3'-CMP

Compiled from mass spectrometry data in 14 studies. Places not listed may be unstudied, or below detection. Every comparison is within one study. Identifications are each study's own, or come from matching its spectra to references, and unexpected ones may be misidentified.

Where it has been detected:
- liver (Homo sapiens) [2 studies]
- cultured cells (Candida albicans) [1 study]
- pancreas (Homo sapiens) [1 study]
- glioblastoma stem cells (Homo sapiens) [1 study]
- AML cell lines (Homo sapiens) [1 study]
- melanoma cells (Homo sapiens) [1 study]
- HT-29 cells (Homo sapiens) [1 study]
- breast milk (Homo sapiens) [1 study]
- blood plasma (Homo sapiens) [1 study]
- lung (Mus musculus) [1 study]
- edible part (Solanum lycopersicum) [1 study]
- edible part (Spinacia oleracea) [1 study]
- flag leaf (Triticum aestivum) [1 study]
- endosperm (Zea mays) [1 study]
- kernel (Zea mays) [1 study]

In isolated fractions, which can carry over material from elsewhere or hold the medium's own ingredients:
- cultured cells, ethyl acetate extract of culture broth (Escherichia coli) [1 study]
- breast milk, fat fraction (Homo sapiens) [1 study]
- breast milk, skim fraction (Homo sapiens) [1 study]

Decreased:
- lung tissue of adult male C57BL/6J mice; ozone vs air, both on control water: 10× (n=8)